Negative-mode lipids of CD11b+ bone marrow myeloid cells from 3-week-old male mice born to regular-diet mothers

This material comes from a maternal obesity model in FVB/NJ mice, in which dams ate a high-fat diet or regular chow and the offspring were weaned onto regular chow. CD11b+ myeloid cells were isolated with magnetic beads from flushed femoral marrow of three-week-old male offspring of regular-diet mothers. Their lipid extracts were analysed by LC-MS/MS in negative ion mode.

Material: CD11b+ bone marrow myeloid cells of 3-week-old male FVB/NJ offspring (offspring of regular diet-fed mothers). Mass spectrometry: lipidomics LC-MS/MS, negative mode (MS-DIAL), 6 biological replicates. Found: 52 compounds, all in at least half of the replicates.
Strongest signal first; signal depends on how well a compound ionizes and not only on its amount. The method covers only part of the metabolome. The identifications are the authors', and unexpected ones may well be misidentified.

PE 18:0_20:4
PE O-18:1_20:4
PE O-18:1_18:2
PS 18:0_18:2
PE 18:0_18:2
PE O-16:1_20:4
PE O-16:0_20:4
PE O-18:1_20:3
PE O-16:1_18:2
PE 16:0_18:2
PE 18:0_18:1
PE O-18:2_16:0
PE O-18:2_20:4
PE O-18:0_18:2
PE O-18:1_18:1
PE 18:1_20:4
PS 38:3
PE O-16:0_18:1
PE O-18:0_18:1
Cer 18:1;O2/24:1
PE 16:0_18:1
PE 18:1_18:2
PE 16:0_20:4
PS 40:6
PE O-16:0_18:2
PE 18:0_20:3
CL 18:0_18:0_22:3_22:6
PE 18:0_22:6
PS 34:1
PE O-16:1_22:6
PE 18:0_22:4
PE O-18:0_16:0
PG 16:0_18:1
PS 40:5
PE O-20:1_18:2
PS 18:0_18:1
PE 18:0_22:5
PE O-18:3_18:2
PE O-20:0_18:2
PS 36:3
PE 16:0_22:6
PE O-18:0_20:3
PE 18:1_20:1
PE O-18:1_16:0
PE O-22:2_20:4
PE 18:2_20:4
PE O-18:1_20:1
PE O-20:0_18:1
PE 18:2_18:2
PG 18:1_18:1
PS 32:0
PS 38:5

PE 18:0_20:4 and the ether-linked PE O-18:1_20:4 head the list. Arachidonate-rich ether PEs, mostly plasmalogens, are typical of neutrophils and macrophages. Cardiolipin, a lipid of the inner mitochondrial membrane, is detected at lower intensity.